**PA14_41140, Inner membrane ABC transporter permease protein YejB in Pseudomonas aeruginosa**

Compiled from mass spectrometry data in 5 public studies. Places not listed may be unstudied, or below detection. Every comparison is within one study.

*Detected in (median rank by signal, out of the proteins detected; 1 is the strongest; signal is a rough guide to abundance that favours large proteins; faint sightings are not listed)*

• cultured cells  no. 1900 of 2800 (3 studies, 1800 to 2000)

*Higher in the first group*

• Pseudomonas aeruginosa PA14 cells grown in metal-replete chemically defined medium | 10 µM calprotectin vs untreated | 1.7× (n=5)
• Pseudomonas aeruginosa PA14 liquid cultures | 6 h vs 1 h of growth | 1.6× (n=4)
• Pseudomonas aeruginosa PA14 liquid cultures | 10 h vs 1 h of growth | 1.7× (n=4)